**Gallus gallus Uncharacterized protein (BNIP1)**

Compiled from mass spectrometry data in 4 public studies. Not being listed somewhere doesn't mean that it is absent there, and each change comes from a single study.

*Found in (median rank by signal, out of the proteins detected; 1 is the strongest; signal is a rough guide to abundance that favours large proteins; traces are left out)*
liver; #2300 of 5300 (1 study)
DT40 cells; #2600 of 6100 (1 study)
chondrogenic micromass culture; #3200 of 5900 (1 study)

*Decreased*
day 6 vs day 1 of chondrogenic culture — chondrogenic micromass cultures from chicken embryonic limb bud chondroprogenitor cells — 2x (n=3)

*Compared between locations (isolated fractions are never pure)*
migrasomes (collagen) vs cell body — Gallus gallus embryo cells — 1.7x lower (n=3)
migrasomes (trypsin) vs cell body — Gallus gallus embryo cells — 2.3x lower (n=2)